# CAP1 – F-actin-capping protein subunit alpha, Saccharomyces cerevisiae

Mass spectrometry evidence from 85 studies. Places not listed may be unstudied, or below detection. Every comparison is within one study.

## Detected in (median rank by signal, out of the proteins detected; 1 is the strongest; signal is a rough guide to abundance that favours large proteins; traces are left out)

  cultured cells  rank 760 of 3000 (80 studies, middle half 650 to 920)
  colonies  rank 830 of 2500 (1 study)
  meiotic cells  rank 900 of 2600 (1 study)

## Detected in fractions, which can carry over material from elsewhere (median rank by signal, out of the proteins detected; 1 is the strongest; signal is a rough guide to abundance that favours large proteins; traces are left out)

  cultured cells, polysome fraction F3  rank 170 of 840 (1 study)
  cultured cells, polysome fraction F4  rank 170 of 810 (1 study)
  cultured cells, cytosol  rank 630 of 2600 (1 study)
  cultured cells, nucleus  rank 760 of 3300 (1 study)
  cultured cells, soluble fraction  rank 680 of 2700 (2 studies, 620 to 740)

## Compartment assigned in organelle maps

  actin-associated  yeast cells
  actin cytoskeleton  yeast cells

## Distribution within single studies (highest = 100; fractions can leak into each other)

  fractions of cultured cells: whole 100, crude membranes 21, carbonate-washed membranes 15, ER membranes, Rtn1 immunoisolation 5
  fractions of cultured cells: cytosol 100, 1,000 g pellet 59, 3,000 g pellet 43, 6,000 g pellet 33, down to 78,000 g pellet 6

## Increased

  chromatin fraction of alpha-factor G1-arrested Saccharomyces cerevisiae cells; Zeocin vs untreated, in wild-type cells: 1.3x (n=3)
  Saccharomyces cerevisiae cells; 42 °C for 60 min vs 25 °C, Hsf1-depleted Msn2/4-deleted cells: 1.8x (n=3)
  Saccharomyces cerevisiae cells; 37 °C for 60 min vs 25 °C, Hsf1-depleted Msn2/4-deleted cells: 2.1x (n=3)

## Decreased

  Saccharomyces cerevisiae bioethanol strain Ethanol Red grown in anaerobic glucose-limited chemostats; 12 °C vs 30 °C: 7.4x (n=3)